Gametogenetin-binding protein 2 (A8K3S2), Homo sapiens

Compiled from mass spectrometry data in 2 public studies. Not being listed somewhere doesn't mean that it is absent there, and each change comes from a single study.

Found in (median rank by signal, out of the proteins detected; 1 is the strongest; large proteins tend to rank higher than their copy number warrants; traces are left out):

- breast	rank 3300 of 7300 (1 study)

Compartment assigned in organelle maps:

- stress granule	HEK293 cells

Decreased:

- triple-negative breast tumor vs matched adjacent non-tumor tissue — surgically resected breast tissue from patients with triple-negative breast cancer — 2.2x (n=9)